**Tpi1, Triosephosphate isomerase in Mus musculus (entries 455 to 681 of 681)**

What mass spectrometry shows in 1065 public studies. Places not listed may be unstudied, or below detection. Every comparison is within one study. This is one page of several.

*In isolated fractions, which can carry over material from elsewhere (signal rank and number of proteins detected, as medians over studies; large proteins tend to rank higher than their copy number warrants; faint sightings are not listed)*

- induced regulatory T cells, cell surface: no. 100 of 2400 (1 study)
- frontal cortex, synaptosomes: no. 120 of 3000 (1 study)
- cerebral cortex, synaptoneurosomes: no. 160 of 5500 (2 studies, 59 to 260)
- RAW264.7 cells, extracellular vesicles: no. 66 of 930 (1 study)
- mast cells, secretome: no. 41 of 340 (1 study)
- embryonic stem cells, cytosol: no. 130 of 3300 (1 study)
- striatum, synaptic membranes: no. 120 of 2700 (2 studies, 85 to 160)
- 3T3-J2 fibroblasts, culture medium: no. 78 of 1100 (1 study)
- 4T1 cells, small extracellular vesicles: no. 140 of 3300 (2 studies, 93 to 180)
- striatum synaptosomes, synaptosomes: no. 120 of 2500 (1 study)
- Renca cells, extracellular vesicles: no. 71 of 840 (1 study)
- brain and spinal cord, myelin: no. 160 of 4400 (1 study)
- striatum, crude synaptosomes: no. 72 of 830 (1 study)
- skeletal muscle, myofibrillar fraction: no. 82 of 1100 (1 study)
- brain, amyloid plaques: no. 62 of 610 (1 study)
- liver, extracellular vesicles: no. 93 of 1400 (1 study)
- triceps brachii muscle, myofibrillar fraction: no. 56 of 460 (1 study)
- cerebellum, synaptic membranes: no. 150 of 3000 (1 study)
- spinal cord, insoluble fraction: no. 170 of 3800 (1 study)
- cortical cultures, culture medium (Mus musculus with Human alphaherpesvirus 1): no. 140 of 2600 (1 study)
- heart, membranes: no. 180 of 3800 (2 studies, 150 to 200)
- T-cell blasts, T-cell immunological synaptosomes: no. 170 of 3300 (1 study)
- lung, soluble fraction: no. 130 of 1900 (1 study)
- bone marrow-derived macrophages, extracellular vesicles: no. 85 of 830 (1 study)
- cortical cultures, culture medium: no. 150 of 2500 (1 study)
- pancreas, extracellular matrix-enriched fraction: no. 100 of 1200 (1 study)
- Melan-A cells, extracellular vesicles: no. 87 of 830 (1 study)
- skeletal muscle, insoluble fraction: no. 130 of 1800 (1 study)
- brain, synaptosomes: no. 140 of 1800 (1 study)
- bone marrow, membranes: no. 300 of 8500 (1 study)
- cultured cancer cell lines, extracellular vesicles: no. 130 of 1400 (1 study)
- liver, nuclear extract: no. 300 of 6500 (1 study)
- stem cells, chromatin: no. 240 of 4300 (1 study)
- lung, insoluble fraction: no. 170 of 2000 (1 study)
- Neuro-2a cells, soluble fraction: no. 140 of 1300 (1 study)
- embryonic fibroblasts, membranes: no. 240 of 3700 (1 study)
- B16-F1 cells, extracellular vesicles: no. 150 of 1500 (1 study)
- MC3T3-E1 cells, matrix vesicles: no. 160 of 1600 (1 study)
- heart left ventricle, soluble fraction: no. 240 of 3800 (1 study)
- primary hepatocytes, culture medium: no. 210 of 2900 (1 study)
- pancreas, soluble fraction: no. 250 of 4000 (1 study)
- striatum, synaptic mitochondria: no. 130 of 1000 (1 study)
- brain endothelial cells, extracellular vesicles: no. 300 of 4900 (1 study)
- mouse embryonic fibroblasts, extracellular vesicles: no. 72 of 280 (1 study)
- hippocampus, FACS-sorted mossy fiber synaptosomes: no. 210 of 2400 (1 study)
- B16-F10 cells, extracellular vesicles: no. 160 of 1400 (2 studies, 120 to 200)
- 4T1 cells, microvesicles: no. 97 of 460 (1 study)
- HCA1 hepatocellular carcinoma cells, extracellular vesicles: no. 110 of 560 (1 study)
- feces, extracellular proteins (Mus musculus with microbial community): no. 88 of 370 (1 study)
- cerebral cortex, synaptic membranes: no. 150 of 1100 (1 study)
- brain, mitochondrial-derived vesicles: no. 83 of 330 (1 study)
- retina, membranes: no. 240 of 2600 (2 studies, 200 to 270)
- 4T1 cells, extracellular vesicles: no. 150 of 1100 (1 study)
- sciatic nerve, myelin: no. 150 of 1000 (1 study)
- cerebral cortex, synaptic fraction: no. 200 of 1700 (1 study)
- kidney, extracted fraction: no. 230 of 2300 (1 study)
- 4T1 cells, big extracellular vesicles: no. 120 of 620 (1 study)
- brain, ribosomes: no. 92 of 340 (1 study)
- iKras PDAC cells, RNA-bound proteins (OOPS interface): no. 230 of 2200 (1 study)
- B16-F1R2 cells, extracellular vesicles: no. 200 of 1500 (1 study)
- epiblast stem cells, chromatin: no. 330 of 4000 (1 study)
- TKE2 cells, extracellular vesicles: no. 180 of 1200 (1 study)
- 67NR cells, extracellular vesicles: no. 120 of 510 (1 study)
- MC3T3-E1 osteoblasts, extracellular vesicles: no. 140 of 650 (1 study)
- early differentiated embryonic stem cells, chromatin: no. 350 of 4200 (1 study)
- K7M2 cells, extracellular vesicles: no. 140 of 700 (1 study)
- brown adipose tissue, mitochondria: no. 360 of 4300 (1 study)
- heart, decellularized extracellular matrix: no. 280 of 2600 (1 study)
- small intestinal epithelial cells, membranes: no. 440 of 6400 (1 study)
- lung, nuclear extract: no. 480 of 7400 (1 study)
- dermal microvascular endothelial cells, extracellular vesicles: no. 350 of 3300 (1 study)
- RAW264.7 cells, phagosomes: no. 320 of 2800 (1 study)
- prefrontal cortex, synaptic membranes: no. 350 of 3100 (1 study)
- pancreatic cancer cells, cell surface: no. 160 of 590 (1 study)
- heart, mitochondria: no. 240 of 1400 (7 studies, 140 to 510)
- cortical neurons, membranes: no. 290 of 1900 (1 study)
- brain, myelin: no. 260 of 1300 (2 studies, 140 to 380)
- brain, membranes: no. 440 of 3700 (4 studies, 31 to 740)
- Engelbreth-Holm-Swarm sarcoma, extracellular matrix: no. 300 of 1600 (1 study)
- reprogrammed hepatocytes, culture medium: no. 310 of 1700 (1 study)
- testis, 80S ribosomes: no. 290 of 1400 (1 study)
- primary hepatocytes, insoluble fraction: no. 360 of 2200 (1 study)
- RAW264.7 cells, exosomes: no. 220 of 790 (1 study)
- embryonic stem cells, nucleus: no. 590 of 5400 (2 studies, 190 to 990)
- hippocampus, synaptic membranes: no. 440 of 2900 (1 study)
- kidney, mitochondria: no. 320 of 1600 (1 study)
- liver, mitochondria: no. 390 of 1900 (2 studies, 270 to 500)
- brain, nucleus: no. 500 of 3100 (1 study)
- skeletal muscle, integral membranes: no. 300 of 1100 (1 study)
- skeletal muscle, mitochondria: no. 290 of 1000 (1 study)
- hippocampus, autophagic vesicles: no. 390 of 1800 (1 study)
- mesothelial cells, membranes: no. 730 of 6000 (1 study)
- intestinal organoids, mitochondria: no. 490 of 2700 (1 study)
- SCLC cells, extracellular vesicles: no. 490 of 2300 (1 study)
- hepatic stellate cells, membranes: no. 680 of 3900 (1 study)
- bone marrow-derived dendritic cells, phagosomes: no. 540 of 2300 (1 study)
- tail tendon, soluble fraction: no. 580 of 2600 (1 study)
- C2C12 cells, nucleus: no. 910 of 5800 (1 study)
- brown adipocytes, mitochondria: no. 680 of 3200 (1 study)
- forebrain, integral membranes: no. 580 of 1900 (1 study)
- embryonic stem cells, nuclear extract: no. 690 of 2700 (1 study)
- embryonic stem cells, chromatin: no. 820 of 3500 (3 studies, 590 to 930)
- lung, extracellular vesicles: no. 840 of 3600 (1 study)
- pluripotent stem cells, chromatin: no. 1300 of 5600 (1 study)

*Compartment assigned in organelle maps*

- cytosol: E14TG2a cells
- cytoplasm: liver

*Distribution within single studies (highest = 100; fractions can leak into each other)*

- kidney mitochondria 100, liver mitochondria 87, heart mitochondria 24, brown adipose tissue mitochondria 17
- skeletal muscle 100, cerebellum 44, telencephalon 43, kidney 38, down to lung 18
- kidney 100, thymus 53, spleen 40, lung 31
- 4-cell embryo 100, late 2-cell embryo 97, 8-cell embryo 87, morula 87, down to blastocyst 45
- skeletal muscle 100, muscle-tendon junction 64, tendon 35
- skeletal muscle 100, heart 30, kidney 14, bone marrow 11, down to lung 3
- dorsal spinal cord 100, sciatic nerve 97, dorsal root ganglion 38, paw skin 37
- fractions of neural stem cells: cytosol 100, whole 52, nucleus 5
- rod photoreceptors 100, cone photoreceptors 61, retina 22

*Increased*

- Lactobacillus reuteri lysate vs untreated, day 2 of differentiation [3T3-L1 adipocytes differentiated in culture]: 1.5× (n=4)
- trametinib plus nintedanib (7 days) vs untreated [secreted proteins in concentrated culture supernatant of mouse 9091 pancreatic cancer cells]: 1.5× (n=3)
- MYCi361 vs untreated, both activated [primary B cells from mouse lymph nodes]: 1.7× (n=3)
- TLR9 ligand added vs none, in wild-type B cells stimulated with anti-IgM and anti-CD40 [splenic CD23+ B cells from mice, purified and stimulated in vitro]: 1.8× (n=4)
- TLR9 ligand added vs none, in Rock1 knockout B cells stimulated with anti-IgM and anti-CD40 [splenic CD23+ B cells from mice, purified and stimulated in vitro]: 1.9× (n=4)
- anti-CD40 + IL-4 (40 h) vs naive [B cells purified from lymph nodes of adult C57BL/6 mice]: 1.9× (n=3)
- anti-IgM (40 h) vs naive [B cells purified from lymph nodes of adult C57BL/6 mice]: 1.8× (n=3)
- anti-IgM + anti-CD40 (40 h) vs naive [B cells purified from lymph nodes of adult C57BL/6 mice]: 3× (n=3)
- anti-IgM + anti-CD40 + IL-4 (40 h) vs naive [B cells purified from lymph nodes of adult C57BL/6 mice]: 3.2× (n=3)
- anti-IgM + IL-4 (40 h) vs naive [B cells purified from lymph nodes of adult C57BL/6 mice]: 2.7× (n=3)
- Candida albicans infection vs naive, in wild-type mice [blood plasma of C57BL/6J wild-type mice]: 6.4× (n=6)
- yeast infection (72 h) vs naive, in wild-type mice [blood plasma of 8-week-old C57BL/6J wild-type mice]: 6.4× (n=6)
- 5 days after Trypanosoma brucei brucei infection vs before infection, in haptoglobin-knockout mice [blood plasma of haptoglobin-knockout mice]: 3.3× (n=4)
- cold (5 °C) vs thermoneutral (30 °C), 3 weeks [small-protein-enriched blood plasma of male C57BL/6J mice]: 2.5× (n=8)
- malaria-associated ARDS at 7 days post-infection vs uninfected control [TCA/acetone-precipitated serum of adult male DBA/2 mice]: 14× (n=4)
- 4 weeks vs 1 week of age [brain of C57BL/6J mice]: 3× (n=9)
- hypoxia (2% O2, 48 h) vs normoxia (20% O2) [mouse E14 embryonic stem cells cultured without feeders]: 2.5× (n=2)
- hypoxia (2% O2, 7 days) vs normoxia (20% O2) [mouse E14 embryonic stem cells cultured without feeders]: 2.9× (n=2)
- catalytic-mutant LSD1 (A540E/K662A) rescue vs Lsd1 knockout [mouse CCE embryonic stem cells]: 1.4× (n=4)
- high-fat diet-induced obesity vs chow-fed control [inguinal white adipose tissue of adult male C57BL/6J mice]: 1.8× (n=5)
- 4 weeks vs 1 week of age [kidney of C57BL/6J mice]: 1.8× (n=10)
- postnatal day 1 vs embryonic day 15.5, wild type [whole lenses of postnatal day 1 C57BL/6J mice vs whole lenses of embryonic day 15.5 C57BL/6J mice]: 1.3× (n=3)
- Apc/Smad4 intestinal cancer cachexia vs wild-type littermates, females [liver of C57BL/6N-background mice]: 1.6× (n=2)
- Apc/Smad4 intestinal cancer cachexia vs wild-type littermates, males [liver of C57BL/6N-background mice]: 1.4× (n=2)
- alectinib vs DMSO [mouse lung tumor-derived cells expressing Eml4-Alk variant 1]: 1.6× (n=4)
- Neisseria OMVs (50 µg/mL, 24 h) vs PBS [mouse macrophages in culture]: 1.6× (n=3)
- day 21 vs day 7 of osteogenic differentiation [matrix vesicles isolated from extracellular matrix of MC3T3-E1 mouse osteoblast cultures]: 2.4× (n=3)
- APP NL-G-F knock-in vs wild type, 12 months old [CD11b-positive microglia isolated from cerebrum of mice]: 2× (n=3)
- Erk1 R84H vs wild-type Erk1, day 3 [NIH3T3 mouse fibroblast stable clones expressing human Erk1]: 1.5× (n=3)
- anoxia vs normoxia, both in soft collagen matrix [NIH 3T3 mouse fibroblasts embedded in 3D collagen type I matrices]: 1.6× (n=3)
- postnatal day 10 vs day 5 [oocytes isolated from mouse ovaries]: 2× (n=6)
- IFN-γ activation vs resting [phagosomes isolated from RAW264.7 mouse macrophages]: 2.5× (n=3)
- 14-week-old vs 4-week-old females [sciatic nerve of C57BL/6J mice]: 1.6× (n=3)
- activated (CD11a-positive) vs control (CD11a-negative) CD4+ T cells, in wild-type mice [flow-sorted splenic CD4+ T cells from Plasmodium chabaudi-infected mice at day 6 of infection]: 2× (n=3)
- cold (5 °C) vs thermoneutral (30 °C), 3 weeks [subcutaneous white adipose tissue of male C57BL/6J mice]: 1.6× (n=5)

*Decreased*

- low-quality vs standard-quality feeder layer, medium at 16 h [conditioned medium of lethally irradiated mouse 3T3-J2 fibroblast feeder cells]: 1.6× (n=3)
- Cmtr1 conditional knockout vs control [naive CD4 T cells from mouse lymph nodes, FACS sorted and activated for 20 h on plate-bound anti-CD3 and anti-CD28]: 1.3× (n=4)
- activated vs naive [primary B cells from mouse lymph nodes]: 1.6× (n=3)
- LPS and IL-4 (24 h) vs naive [CD19+ B cells sorted from lymph nodes of adult C57BL/6 mice]: 1.6× (n=3)
- Fa2h knockout vs wild type, at 13 months of age [myelin purified from brains of mice]: 1.4× (n=3)
- Zbed6 knockout vs wild type [C2C12 mouse myoblast cells]: 2.2×
- insulin (10 nM, 6 h) vs untreated [conditioned serum-free medium of differentiated C2C12 myotubes]: 1.6× (n=5)
- CD3/CD28 activation for 24 h vs non-stimulated, empty vector [primary CD4+ T cells from mice transduced with an empty vector]: 1.7× (n=4)
- CD3/CD28 activation for 48 h vs non-stimulated, empty vector [primary CD4+ T cells from mice transduced with an empty vector]: 1.9× (n=4)
- NAE1 knockout vs wild type [activated CD8+ T cells from mice]: 1.9× (n=4)
- wild-type C. rodentium-attached cells (6 dpi) vs uninfected [EpCAM+ colonic epithelial cells sorted from distal colon of C57BL/6 mice]: 2.4× (n=3)
- CRM12 C. rodentium-attached cells (6 dpi) vs uninfected [EpCAM+ colonic epithelial cells sorted from distal colon of C57BL/6 mice]: 2.3× (n=3)
- C. rodentium-attached vs non-attached cells, wild-type infection at 6 dpi [EpCAM+ colonic epithelial cells sorted from distal colon of C57BL/6 mice]: 1.4× (n=3)
- C. rodentium-attached vs non-attached cells, CRM12 infection at 6 dpi [EpCAM+ colonic epithelial cells sorted from distal colon of C57BL/6 mice]: 1.6× (n=3)
- CYLD-deficient vs wild-type, day 3 of reprogramming [mouse embryonic fibroblasts and early iPSC colonies during reprogramming with Yamanaka factors]: 2.2× (n=3)
- CYLD-deficient vs wild-type, day 4 of reprogramming [mouse embryonic fibroblasts and early iPSC colonies during reprogramming with Yamanaka factors]: 3.2× (n=3)
- 2iL to serum/LIF for 1 day vs 2iL [mouse E14Tg2a embryonic stem cells]: 2× (n=3)
- 8 weeks high-fat diet vs 8 weeks regular chow [epididymal visceral white adipose tissue of mice]: 1.7× (n=5)
- 4 weeks high-fat diet then 4 weeks chow vs 8 weeks regular chow [epididymal visceral white adipose tissue of mice]: 1.8× (n=5)
- COX10 knockout vs wild type [gastrocnemius muscle of adult male mice]: 2.3× (n=3)
- wild-type Citrobacter rodentium infection vs uninfected [intestinal epithelial cells isolated from the colon of mice]: 1.4× (n=2)
- hymeglusin vs untreated control [mouse small intestinal organoids grown in culture]: 1.9× (n=3)
- unilateral ureteral obstruction vs sham operation [kidney of adult mice]: 2.1× (n=5)
- 32 °C vs 37 °C, both in 350 mOsm/l medium [quiescent primary lung fibroblasts from mice, grown to confluence in culture]: 1.4× (n=2)
- 4F mini-oocytes (day 21) vs in vivo fully grown oocytes [oocyte-like cells (mini-oocytes) induced in culture from mouse embryonic stem cells vs fully grown oocytes collected from ovaries of mice]: 1.7× (n=3)
- cycloheximide vs control [mouse NIH/3T3 fibroblasts]: 1.8× (n=4)
- Pkp2 conditional knockout vs control [right ventricle of mice]: 1.4× (n=5)
- R6/2 vs non-carrier, both with astrocyte-targeted ZFP [striatum of mice]: 1.5× (n=3)

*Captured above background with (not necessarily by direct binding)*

- anti-gephyrin antibody 3B11 pull-down vs control IgG pull-down [pull-downs with anti-gephyrin or control binders from cortex and hippocampus lysates of adult C57BL/6J mice vs pull-downs with control IgG from cortex and hippocampus lysates of adult C57BL/6J mice]: 6.1× (n=3, technical repeats)
- anti-gephyrin DARPin-hFc 27G2 pull-down vs control DARPin E3_5-hFc pull-down [pull-downs with anti-gephyrin or control binders from cortex and hippocampus lysates of adult C57BL/6J mice]: 2.1× (n=3, technical repeats)
- TBK1 pull-down vs GFP alone [affinity pull-downs from cultured mouse cells]: 2.5× (n=8)
- TUBA4A pull-down vs GFP alone [affinity pull-downs from cultured mouse cells]: 2.9× (n=8)
- AMPK-alpha pull-down vs normal IgG pull-down, after sham injury [immunoprecipitates from lysed sciatic dorsal root ganglia of adult mice]: 2.8× (n=2)
- BirA*-LSD1 pull-down vs BirA*-NLS, before retinoic acid [streptavidin pull-downs from mouse embryonic stem cells stably expressing BirA* fusion proteins]: 2.8× (n=4)
- BirA*-LSD1 pull-down vs BirA*-NLS, retinoic acid for 66 h [streptavidin pull-downs from mouse embryonic stem cells stably expressing BirA* fusion proteins]: 3.8× (n=4)
- MBD3-3xFLAG pull-down vs untagged control pull-down [anti-FLAG pull-downs from nuclear extract of mouse epiblast stem cells]: quantified only in MBD3-FLAG (n=3)
- EGFP-Fis1 pull-down vs EGFP-OMP25 pull-down [anti-GFP pull-downs from mouse fibroblasts expressing EGFP-tagged bait]: 2.7× (n=3)
- APEX2-CCNF biotinylation with biotin-phenol vs without biotin-phenol [streptavidin pull-downs from mouse N2a cells stably expressing myc-APEX2-CCNF]: 4.8× (n=3)
- gamma1-COP-ultraID pull-down vs Ago2-ultraID pull-down, mock-treated [streptavidin pull-downs from mouse P19 cells expressing gamma1-COP-ultraID vs streptavidin pull-downs from mouse P19 cells expressing ultraID-Ago2]: quantified only in gamma1-COP mock (n=3)
- gamma2-COP-ultraID pull-down vs Ago2-ultraID pull-down, mock-treated [streptavidin pull-downs from mouse P19 cells expressing gamma2-COP-ultraID vs streptavidin pull-downs from mouse P19 cells expressing ultraID-Ago2]: quantified only in gamma2-COP mock (n=3)

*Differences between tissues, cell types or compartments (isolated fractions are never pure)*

- MoVes vs large EVs [extracellular vesicles from mouse 4T1 breast cancer cells]: 1.8× lower (n=3)
- brain capillary fraction vs whole brain lysate [Mus musculus]: 5.7× lower (n=4)
- isolated brain endothelial cells vs full brain tissue [Mus musculus]: 2.8× lower (n=4)
- cerebellum vs hippocampus, males [Mus musculus synaptic membranes]: 1.9× higher (n=4)
- GFP-positive interneurons vs GFP-negative cells, both from sham mice [Mus musculus]: 2.2× lower (n=6)
- GFP-positive interneurons vs GFP-negative cells, both sham [Mus musculus]: 2.2× lower (n=6)
- dorsal spinal cord vs dorsal root ganglia [Mus musculus]: 2.6× higher (n=6)
- heart vs skeletal muscle [Mus musculus]: 2.8× lower (n=4)
- kidney vs liver [Mus musculus ribosomes]: 2.5× higher (n=4)
- kidney vs liver, ZT4 [Mus musculus nuclear extract]: 1.8× higher (n=3)
- kidney vs liver, ZT7 [Mus musculus nuclear extract]: 1.8× higher (n=3)
- left atrium vs left ventricle [heart tissue of mice]: 1.7× lower (n=3)
- liver vs heart [Mus musculus mitochondria]: 3.3× higher (n=5)
- liver vs brain [Mus musculus]: 1.4× lower (n=2)
- lung vs kidney [Mus musculus]: 3.7× lower (n=3)
- lung vs liver [Mus musculus membranes]: 8× lower (n=3)
- lung vs liver, ZT10 [Mus musculus nuclear extract]: 4.4× lower (n=3)
- mesangial cells vs endothelial cells [Mus musculus]: 1.7× higher (n=5)
- nucleus vs whole cell input [mouse neural stem cells]: 10× lower (n=4)
- nucleus vs cytosol [mouse neural stem cells]: 19× lower (n=4)
- sorted mast cells vs total peritoneal exudate cells [Mus musculus]: 2.3× higher (n=6)
- right atrium vs right ventricle [heart tissue of mice]: 1.7× lower (n=3)
- type IIb vs type I fibers [myosin-heavy-chain-immunolabeled, laser-microdissected skeletal muscle fibers from soleus and tibialis anterior of wild-type mice]: 2.8× higher (n=15)
- type IIx vs type I fibers [myosin-heavy-chain-immunolabeled, laser-microdissected skeletal muscle fibers from soleus and tibialis anterior of wild-type mice]: 2.2× higher (n=13)
- exosomes vs parental cell lysate [Mus musculus T-cell blasts]: 2.3× higher (n=3)

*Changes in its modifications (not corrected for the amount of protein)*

- K142 ubiquitylation (GlyGly on lysine) (P17751): MuRF1 overexpression vs empty vector control [tibialis anterior muscle of adult C57BL/6 mice electroporated with plasmid]: 2.6× higher (n=4)
- K156 ubiquitylation (GlyGly on lysine) (P17751): MuRF1 overexpression vs empty vector control [tibialis anterior muscle of adult C57BL/6 mice electroporated with plasmid]: 1.8× higher (n=4)
- S204 phosphorylation (P17751): 32 °C vs 37 °C, both in 350 mOsm/l medium [quiescent primary lung fibroblasts from mice, grown to confluence in culture]: 1.8× lower (n=2)
- S212 phosphorylation (P17751): Ybx1 shRNA knockdown vs non-targeting shRNA [mouse Ba/F3 pro-B cells expressing JAK2 V617F]: quantified only in shNT control (n=4)
- S212 phosphorylation (P17751): 32 °C vs 37 °C, both in 350 mOsm/l medium [quiescent primary lung fibroblasts from mice, grown to confluence in culture]: 1.9× lower (n=2)
- S223 phosphorylation (P17751): 32 °C vs 37 °C, both in 350 mOsm/l medium [quiescent primary lung fibroblasts from mice, grown to confluence in culture]: 1.8× lower (n=2)
- S80 phosphorylation (P17751): 4OHT induction of cRAF-ErT2 (2 h) vs non-induced, both with DMSO [Erk1-knockout, Erk2-null mouse embryonic stem cells expressing analogue-sensitive Erk2 Q103A and inducible cRAF-ErT2]: 2.8× higher (n=3)
- S80 phosphorylation (P17751): 1-NM-PP1 vs DMSO pretreatment, both with 4OHT induction [Erk1-knockout, Erk2-null mouse embryonic stem cells expressing analogue-sensitive Erk2 Q103A and inducible cRAF-ErT2]: 2.2× lower (n=3)
- S80 phosphorylation (P17751): pilocarpine-induced status epilepticus vs mock treatment, both 24 h after, diazepam given to both [hippocampus of adult male C57BL/6N mice]: 1.5× higher (n=4)
- T178 phosphorylation (P17751): 32 °C vs 37 °C, both in 350 mOsm/l medium [quiescent primary lung fibroblasts from mice, grown to confluence in culture]: 1.7× lower (n=2)
- T76 phosphorylation (P17751): compound 258 (2 h) vs vehicle (2 h) [muscle bundles of mice]: 22× lower (n=5)